== Homo sapiens DUSP19 (Dual specificity protein phosphatase 19) ==

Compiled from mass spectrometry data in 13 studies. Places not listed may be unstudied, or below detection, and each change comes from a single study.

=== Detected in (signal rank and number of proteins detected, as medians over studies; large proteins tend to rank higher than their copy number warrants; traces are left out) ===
• esophageal epithelium — no. 720 of 2500 (1 study)
• blood platelets — no. 2600 of 4100 (1 study)
• HEK293 cells — no. 4800 of 8700 (1 study)
• HEK293T cells — no. 5000 of 8100 (3 studies, 4900 to 5500)
• prefrontal cortex — no. 5900 of 8500 (1 study)

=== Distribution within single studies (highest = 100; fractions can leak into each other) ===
• 380 cells 100, SEM cells 92, PF-382 cells 90, COG-LL-394h cells 76, down to COG-LL-332h cells 26

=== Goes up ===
• Torin vs DMSO, in cultured human cells (FamB set): 1.9-fold (n=4)
• day 60 vs day 5 of maturation, wild type, in human iPSC-derived cardiomyocytes: 16-fold (n=3)
• day 60 vs day 5 of maturation, cTnC D65A mutant, in human iPSC-derived cardiomyocytes: 6.9-fold (n=3)
• day 3 of neuronal differentiation vs undifferentiated iPSCs, in human KOLF2.1J iPSCs differentiated into neurons in culture: 2.5-fold (n=5)
• day 7 of neuronal differentiation vs undifferentiated iPSCs, in human KOLF2.1J iPSCs differentiated into neurons in culture: 2.6-fold (n=5)
• day 10 of neuronal differentiation vs undifferentiated iPSCs, in human KOLF2.1J iPSCs differentiated into neurons in culture: 3.7-fold (n=5)
• day 14 of neuronal differentiation vs undifferentiated iPSCs, in human KOLF2.1J iPSCs differentiated into neurons in culture: 3.7-fold (n=5); this study has 2 more such comparisons
• day 8 vs day 0 of neuronal induction, 2D culture, in human ReNcell neural stem cells differentiated into neurons: 1.8-fold (n=2)
• day 18 vs day 0 of neuronal induction, 2D culture, in human ReNcell neural stem cells differentiated into neurons: 1.7-fold (n=2)
• day 3 vs day 0 of neuronal induction, 3D culture, in human ReNcell neural stem cells differentiated into neurons: 1.5-fold (n=2)
• day 8 vs day 0 of neuronal induction, 3D culture, in human ReNcell neural stem cells differentiated into neurons: 1.5-fold (n=2)
• day 18 vs day 0 of neuronal induction, 3D culture, in human ReNcell neural stem cells differentiated into neurons: 1.5-fold (n=2)

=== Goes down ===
• gemcitabine (20 nM, 24 h) vs untreated, in human A375 melanoma cells: 1.8-fold (n=3)